ABCB1 (Uncharacterized protein), Sus scrofa [K7GMM7]

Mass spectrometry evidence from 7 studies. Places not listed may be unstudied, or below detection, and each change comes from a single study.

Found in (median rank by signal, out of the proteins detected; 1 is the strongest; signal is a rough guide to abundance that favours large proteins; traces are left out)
- endometrium: #690 of 5100 (1 study)
- jejunum: #1000 of 3500 (1 study)
- oocytes: #910 of 1700 (1 study)
- proximal colon: #1700 of 3500 (1 study)
- anterior pituitary cells: #2400 of 6400 (1 study)
- ileum: #1900 of 3300 (1 study)
- granulosa cells: #2500 of 4300 (1 study)
- lung: #3000 of 6100 (1 study)
- liver: #3400 of 5600 (1 study)

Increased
- liver of 3-day-old wild-type piglets | born to hyperglycemic mothers vs born to normoglycemic mothers | 1.5-fold (n=9)

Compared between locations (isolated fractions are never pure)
- gastrointestinal mucus of adult pig | jejunum vs proximal colon | 1.4-fold higher (n=3)